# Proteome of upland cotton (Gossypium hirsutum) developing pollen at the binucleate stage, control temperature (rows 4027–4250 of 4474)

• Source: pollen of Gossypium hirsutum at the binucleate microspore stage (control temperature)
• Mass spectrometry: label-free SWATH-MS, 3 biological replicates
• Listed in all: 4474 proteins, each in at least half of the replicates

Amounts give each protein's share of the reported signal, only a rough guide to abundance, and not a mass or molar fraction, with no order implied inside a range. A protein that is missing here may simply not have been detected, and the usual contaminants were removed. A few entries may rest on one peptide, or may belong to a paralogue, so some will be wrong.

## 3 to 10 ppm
• A0A1U8HWG7
• A0A1U8HXK7
• A0A1U8IHB1
• A0A1U8IN20
• A0A1U8IUW2
• A0A1U8IYM1
• A0A1U8J2F9
• A0A1U8JC11
• A0A1U8JZ01
• A0A1U8KI52
• A0A1U8KSS6
• A0A1U8L1V2
• A0A1U8L6B6
• A0A1U8L9K0
• A0A1U8LJS5
• A0A1U8LRM5
• A0A1U8LWC7
• A0A1U8M937
• A0A1U8MCN2
• A0A1U8MK13
• A0A1U8N0W2
• A0A1U8NMT5
• A0A1U8NUH8
• A0A1U8P3R3
• A0A1U8PQC2
• A0A1U8PSM6
• A0A2U7S8R0 non-specific serine/threonine protein kinase
• CBP1 Chlorophyll a-b binding protein, chloroplastic
• GT1 Trihelix transcription factor
• GT12 Trihelix transcription factor
• HSP90a Heat shock protein 90a
• I3NMW7 Peroxidase
• LOC107886278 Ubiquitin-conjugating enzyme E2 variant 1A
• LOC107886394 Lon protease homolog 2, peroxisomal
• LOC107886456 Nuclear pore complex protein NUP54
• LOC107886614 spermidine synthase
• LOC107886854 Protein arginine methyltransferase NDUFAF7
• LOC107886997 methylmalonate-semialdehyde dehydrogenase (CoA acylating)
• LOC107887232 Protein transport protein SEC23
• LOC107888554 CCR4-NOT transcription complex subunit 3 isoform X1
• LOC107888994 Vacuolar protein sorting-associated protein 28 homolog
• LOC107889376 Arginine/serine-rich coiled-coil protein 2 isoform X1
• LOC107889646 Tropinone reductase homolog
• LOC107890571 Probable acyl-activating enzyme 6
• LOC107890637 RGG repeats nuclear RNA binding protein A
• LOC107890779 Thylakoid lumenal 17.4 kDa protein, chloroplastic
• LOC107890785 Molybdate-anion transporter
• LOC107891001 UTP--glucose-1-phosphate uridylyltransferase
• LOC107891182 Exocyst subunit Exo70 family protein
• LOC107891528 Uncharacterized protein At2g27730, mitochondrial
• LOC107891681 Late embryogenesis abundant protein D-7 isoform X2
• LOC107891731 alpha,alpha-trehalose-phosphate synthase (UDP-forming)
• LOC107891772 Syntaxin-61 isoform X1
• LOC107893023 Paired amphipathic helix protein Sin3-like 2 isoform X1
• LOC107893304 Uncharacterized protein LOC107893304
• LOC107893417 DNA replication licensing factor MCM5
• LOC107893511 GBF-interacting protein 1-like isoform X1
• LOC107893660 Small ribosomal subunit protein mS29
• LOC107896015 Vacuolar sorting protein 39
• LOC107896970 Protein CMSS1
• LOC107897386 Large ribosomal subunit protein uL29c
• LOC107897828 Heat shock cognate 70 kDa protein 2
• LOC107898345 Guanosine nucleotide diphosphate dissociation inhibitor
• LOC107898600 Cytochrome P450 71D10
• LOC107898942 NADPH-protochlorophyllide oxidoreductase
• LOC107899247 signal-recognition-particle GTPase
• LOC107899319 Hsp70 nucleotide exchange factor fes1
• LOC107900061 H(+)-transporting two-sector ATPase
• LOC107900569 Transcription factor bHLH91
• LOC107900898 Probable beta-D-xylosidase 7
• LOC107900933 Eukaryotic translation initiation factor 4C
• LOC107901333 Synaptotagmin-5
• LOC107901718 Trafficking protein particle complex subunit 13 isoform X1
• LOC107903159 Carbonic anhydrase
• LOC107903422 DNA topoisomerase I
• LOC107903879 PB1 domain-containing protein
• LOC107903965 Uncharacterized protein
• LOC107904282 Carboxypeptidase
• LOC107904510 Hsp70-Hsp90 organizing protein 3
• LOC107904796 Protein unc-13 homolog
• LOC107905329 Poly [ADP-ribose] polymerase tankyrase
• LOC107905873 DNA replication licensing factor MCM3
• LOC107906960 Probable transcriptional regulatory protein At2g25830
• LOC107907123 mitogen-activated protein kinase kinase
• LOC107907208 signal peptidase I
• LOC107907507 Peptidyl-prolyl cis-trans isomerase
• LOC107908472 60S ribosomal protein L13a-4
• LOC107908774 Coatomer subunit gamma
• LOC107908814 Coatomer subunit alpha
• LOC107908878 PRKR-interacting protein 1
• LOC107909584 DnaJ homolog subfamily B member 1
• LOC107909630 Deoxynucleoside triphosphate triphosphohydrolase SAMHD1 homolog isoform X1
• LOC107910223 Protein DCL homolog, chloroplastic isoform X1
• LOC107910228 Protein CYPRO4
• LOC107910305 Uncharacterized protein isoform X1
• LOC107910478 MA3 DOMAIN-CONTAINING TRANSLATION REGULATORY FACTOR 2 isoform X1
• LOC107910675 Probable splicing factor 3A subunit 1
• LOC107910720 Transmembrane and coiled-coil domain-containing protein 4 isoform X2
• LOC107912700 Protein CROWDED NUCLEI 1
• LOC107913236 Nicotinate phosphoribosyltransferase
• LOC107913855 Nascent polypeptide-associated complex subunit beta
• LOC107913857 GBF-interacting protein 1-like isoform X2
• LOC107914585 Uncharacterized protein isoform X3
• LOC107914590 Uncharacterized protein
• LOC107914841 Protein disulfide isomerase pTAC5, chloroplastic
• LOC107915403 Leucine-rich repeat receptor-like serine/threonine-protein kinase BAM1
• LOC107916297 Germin-like protein
• LOC107916855 Uncharacterized protein
• LOC107917792 Polyubiquitin
• LOC107917832 40S ribosomal protein S8
• LOC107918117 DnaJ homolog subfamily B member 13
• LOC107918501 PsbP domain-containing protein 6, chloroplastic
• LOC107919430 Dynamin-related protein 3A
• LOC107919824 Pentatricopeptide repeat-containing protein At4g38150
• LOC107919911 ATP-dependent zinc metalloprotease FTSH 12, chloroplastic isoform X1
• LOC107919979 Fructose-bisphosphate aldolase
• LOC107920155 Probable serine/threonine-protein phosphatase 2A regulatory subunit B'' subunit TON2
• LOC107920226 Methyltransferase
• LOC107920229 Lipoyl synthase, mitochondrial
• LOC107920416 Isocitrate dehydrogenase [NADP]
• LOC107920602 V-type proton ATPase subunit G
• LOC107922009 AT-hook motif nuclear-localized protein
• LOC107922041 non-specific serine/threonine protein kinase
• LOC107922158 GAGA-binding transcriptional activator
• LOC107922526 peptidylprolyl isomerase
• LOC107922705 RING-type E3 ubiquitin transferase
• LOC107923703 CRIB domain-containing protein RIC7
• LOC107924275 Thylakoid lumenal 17.9 kDa protein, chloroplastic isoform X2
• LOC107924529 Protein KINESIN LIGHT CHAIN-RELATED 1
• LOC107925098 Berberine bridge enzyme-like 7
• LOC107925122 Ubiquitin domain-containing protein 7SL RNA1
• LOC107925161 FYVE-type domain-containing protein
• LOC107925340 LOW QUALITY PROTEIN: nifU-like protein 2, chloroplastic
• LOC107925449 Tunicamycin induced 1
• LOC107925905 S-(hydroxymethyl)glutathione dehydrogenase
• LOC107925926 Non-specific lipid transfer protein GPI-anchored 6
• LOC107926760 AT-hook motif nuclear-localized protein
• LOC107926880 Golgi apparatus membrane protein TVP23
• LOC107926887 Nodal modulator 1
• LOC107926973 Superoxide dismutase copper chaperone
• LOC107927473 phosphoglycerate mutase (2,3-diphosphoglycerate-independent)
• LOC107927947 Coatomer subunit gamma
• LOC107927959 Alkaline/neutral invertase
• LOC107927979 Uncharacterized protein
• LOC107928130 Iron-sulfur cluster co-chaperone protein HscB, mitochondrial-like
• LOC107928135 Momilactone A synthase
• LOC107928199 Large ribosomal subunit protein uL22c
• LOC107928880 Histone deacetylase
• LOC107929250 Cytochrome P450 87A3
• LOC107929497 Outer envelope pore protein 37, chloroplastic
• LOC107929525 cAMP-regulated phosphoprotein 19-related protein
• LOC107929938 Dephospho-CoA kinase
• LOC107930000 PGR5-like protein 1B, chloroplastic
• LOC107930855 Beta-galactosidase
• LOC107931662 UDP-glucose:glycoprotein glucosyltransferase isoform X1
• LOC107932497 Arogenate dehydratase
• LOC107932538 Microtubule-associated protein RP/EB family member 1C
• LOC107932668 Protein FERTILITY RESTORER RF2, mitochondrial isoform X1
• LOC107932833 Endoglucanase
• LOC107935017 Polyadenylate-binding protein
• LOC107935074 Transmembrane emp24 domain-containing protein p24delta3
• LOC107935461 Syntaxin-81 isoform X1
• LOC107936146 60S ribosome subunit biogenesis protein NIP7 homolog
• LOC107936360 Translin-associated protein X isoform X2
• LOC107936847 Protease Do-like 2, chloroplastic
• LOC107937632 Abscisic acid receptor PYL8-like
• LOC107937771 Clathrin light chain
• LOC107938131 Endoplasmin homolog
• LOC107938393 diphthine methyl ester synthase
• LOC107939037 Importin subunit alpha
• LOC107939107 NADH kinase
• LOC107939888 Light-harvesting complex-like protein 3 isotype 2, chloroplastic
• LOC107940373 Dynamin-related protein 4A
• LOC107940767 starch synthase
• LOC107941017 ESCRT-related protein CHMP1B
• LOC107941809 GDSL esterase/lipase At1g29660
• LOC107941987 Protein disulfide-isomerase 5-3
• LOC107942781 12S seed storage protein CRD isoform X2
• LOC107942868 Peptidyl-prolyl cis-trans isomerase CYP40
• LOC107943419 DUF642 domain-containing protein
• LOC107943589 Methyltransferase
• LOC107944094 LOW QUALITY PROTEIN: bifunctional dethiobiotin synthetase/7,8-diamino-pelargonic acid aminotransferase, mitochondrial
• LOC107945301 LOB domain-containing protein 36
• LOC107945474 Uncharacterized protein
• LOC107945811 Fructose-bisphosphate aldolase
• LOC107946090 SWIM-type domain-containing protein
• LOC107946389 Cell division topological specificity factor homolog, chloroplastic
• LOC107946948 MICOS complex subunit mic25a-like
• LOC107947241 Protein DEFECTIVE IN MERISTEM SILENCING 3 isoform X2
• LOC107948228 Large ribosomal subunit protein mL46
• LOC107948798 Arogenate dehydratase
• LOC107948827 Organelle RRM domain-containing protein 2, mitochondrial
• LOC107948914 NADPH-dependent aldo-keto reductase, chloroplastic
• LOC107949128 Uncharacterized protein
• LOC107949697 Histone deacetylase
• LOC107950517 Thylakoid lumenal 19 kDa protein, chloroplastic
• LOC107950700 DNA-(apurinic or apyrimidinic site) endonuclease
• LOC107951030 Splicing factor U2af small subunit B
• LOC107951262 Cleavage and polyadenylation specificity factor subunit 6
• LOC107951363 Uncharacterized protein At4g26450 isoform X2
• LOC107951555 Syntaxin-81
• LOC107951724 Haloacid dehalogenase-like hydrolase domain-containing protein At4g39970
• LOC107952069 COP1-interactive protein 1
• LOC107953786 glucan endo-1,3-beta-D-glucosidase
• LOC107954999 Glucose-1-phosphate adenylyltransferase
• LOC107955045 Eukaryotic translation initiation factor 4C
• LOC107955219 Uncharacterized protein
• LOC107957194 Endochitinase EP3
• LOC107957790 Uncharacterized protein isoform X1
• LOC107958848 40S ribosomal protein S3-3
• LOC107959227 J domain-containing protein spf31
• LOC107959712 UDP-glucose 4,6-dehydratase
• LOC107959842 TOG domain-containing protein
• LOC107960079 Transmembrane emp24 domain-containing protein p24delta9
• LOC107960408 Deoxyuridine 5'-triphosphate nucleotidohydrolase
• LOC107960930 Peroxisomal and mitochondrial division factor 1
• LOC107961528 Ras-related protein RABA1f
• LOC107961836 (S)-2-hydroxy-acid oxidase
• LOC107962101 Glycerol-3-phosphate dehydrogenase [NAD(+)]
• LOC107963659 AT-hook motif nuclear-localized protein
• LOC107963804 Mitogen-activated protein kinase
• pod10 Peroxidase
• psaB Photosystem I P700 chlorophyll a apoprotein A2
• Q9AXG0 Ribulose bisphosphate carboxylase/oxygenase activase, chloroplastic